0610012G03Rik RIKEN cDNA 0610012G03 gene in Mus musculus

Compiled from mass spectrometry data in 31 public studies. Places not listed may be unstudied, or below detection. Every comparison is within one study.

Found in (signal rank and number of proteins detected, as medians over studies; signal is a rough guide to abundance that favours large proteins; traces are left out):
glomerulus: no. 840 of 7400 (2 studies, 820 to 870)
intestinal crypts: no. 870 of 4100 (1 study)
oocytes: no. 1600 of 3900 (2 studies, 390 to 2800)
heart: no. 2100 of 5500 (5 studies, 1300 to 3900)
neural progenitor cells: no. 3000 of 6300 (1 study)
brain endothelial cells: no. 3400 of 7200 (1 study)
intestine: no. 3600 of 7800 (2 studies, 3100 to 4100)
cultured hippocampal neurons: no. 2900 of 4400 (1 study)
stomach: no. 3900 of 7700 (1 study)
liver: no. 3700 of 6600 (5 studies, 2600 to 4400)
cerebral cortex: no. 3800 of 6800 (2 studies, 3200 to 4400)
bone marrow-derived macrophages: no. 4400 of 7200 (2 studies, 3300 to 5600)
hippocampus: no. 4200 of 6500 (2 studies, 3600 to 4800)
kidney: no. 5200 of 8600 (2 studies, 3400 to 7100)

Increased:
primary CD4+ T cells from mice transduced with an empty vector | CD3/CD28 activation for 24 h vs non-stimulated, empty vector | 2.7-fold (n=4)
primary CD4+ T cells from mice transduced with an empty vector | CD3/CD28 activation for 48 h vs non-stimulated, empty vector | 3.9-fold (n=4)
CD8+ T cells from wild-type mice | CD3/CD28 stimulation for 48 h vs not stimulated, Foxk1 knockout | 2.3-fold (n=4)
mouse embryonic fibroblasts and early iPSC colonies during reprogramming with Yamanaka factors | CYLD-deficient vs wild-type, day 4 of reprogramming | 1.6-fold (n=3)
mouse embryonic fibroblasts and early iPSC colonies during reprogramming with Yamanaka factors | day 3 vs day 0 of reprogramming, wild-type | 2.2-fold (n=3)
mouse embryonic fibroblasts and early iPSC colonies during reprogramming with Yamanaka factors | day 3 vs day 0 of reprogramming, CYLD-deficient | 1.9-fold (n=3)
intestinal epithelial cells isolated from the colon of mice | wild-type Citrobacter rodentium infection vs uninfected | 1.5-fold (n=2)
kidney of C57BL/6J mice | 4 weeks vs 1 week of age | 2.2-fold (n=10)
ultrapure mitochondria isolated from liver of adult male C57BL/6N mice on a chow diet | IMT vs vehicle, both on a chow diet | 1.7-fold (n=3)
ultrapure mitochondria isolated from liver of adult male C57BL/6N mice on a high-fat diet | IMT vs vehicle, both on a high-fat diet | 1.7-fold (n=3)
oocytes isolated from mouse ovaries | postnatal day 5 vs day 2 | 2.2-fold (n=6)
oocytes isolated from mouse ovaries | postnatal day 15 vs day 10 | 3-fold (n=6)
oocytes isolated from mouse ovaries | postnatal day 21 vs day 15 | 1.7-fold (n=6)

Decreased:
subcellular fractions of mouse Ba/F3 cells expressing FLT3-ITD in the juxtamembrane domain | midostaurin (100 nM, 24 h) vs untreated | 2.8-fold (n=4)
cultured primary mouse mast cells | IgE and IL-33 vs untreated | 1.6-fold (n=4)